**ATP synthase subunit delta (atpH), Clostridioides difficile**

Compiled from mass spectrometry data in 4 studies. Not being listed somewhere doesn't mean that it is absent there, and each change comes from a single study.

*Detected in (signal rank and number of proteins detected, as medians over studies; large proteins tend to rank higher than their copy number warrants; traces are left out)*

- cultured cells (Clostridioides difficile with Agathobacter rectalis) | rank 390 of 1700 (1 study)
- cultured cells | rank 380 of 1600 (3 studies, 340 to 520)

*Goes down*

- spores vs vegetative cells — spores of Clostridioides difficile 630 vs vegetative cells of Clostridioides difficile 630 grown in culture — 1.9x (n=3)